## AGO2 Protein argonaute-2 in Bos taurus

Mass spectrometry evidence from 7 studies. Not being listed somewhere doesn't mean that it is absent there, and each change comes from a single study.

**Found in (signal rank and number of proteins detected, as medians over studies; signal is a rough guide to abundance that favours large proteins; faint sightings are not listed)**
* anterior pituitary — #1000 of 3800 (1 study)
* MDBK cells — #1100 of 3100 (1 study)
* MDBK cells (Bos taurus with Caprine alphaherpesvirus 1) — #1200 of 3100 (1 study)
* rumen epithelium — #1300 of 3000 (1 study)
* myoblasts — #1900 of 4800 (1 study)
* arcuate nucleus — #2100 of 4300 (1 study)
* kidney — #2400 of 5200 (1 study)
* testis — #2500 of 4400 (1 study)